## Succinate dehydrogenase [ubiquinone] iron-sulfur subunit, mitochondrial (SDHB), Cavia porcellus

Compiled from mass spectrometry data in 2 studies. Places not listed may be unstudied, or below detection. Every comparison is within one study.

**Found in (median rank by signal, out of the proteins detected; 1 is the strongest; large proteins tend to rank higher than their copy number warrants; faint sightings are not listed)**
- choroid — rank 490 of 6700 (1 study)
- sclera — rank 550 of 6100 (1 study)
- retina — rank 580 of 6600 (1 study)
- cochlea — rank 520 of 1300 (1 study)